## Danio rerio slc16a3 (Monocarboxylate transporter 4b)

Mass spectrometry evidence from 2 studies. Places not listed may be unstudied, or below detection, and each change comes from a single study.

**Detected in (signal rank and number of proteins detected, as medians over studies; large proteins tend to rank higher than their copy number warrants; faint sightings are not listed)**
• ventricle | rank 1000 of 5000 (1 study)
• atrium | rank 2100 of 5300 (1 study)

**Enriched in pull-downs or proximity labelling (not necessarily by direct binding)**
• ventricles of adult zebrafish hearts | fully decellularized vs native whole ventricles | quantified only in fully decellularized (n=3)
• ventricles of adult zebrafish hearts | half-decellularized vs native whole ventricles | quantified only in half decellularized (n=3)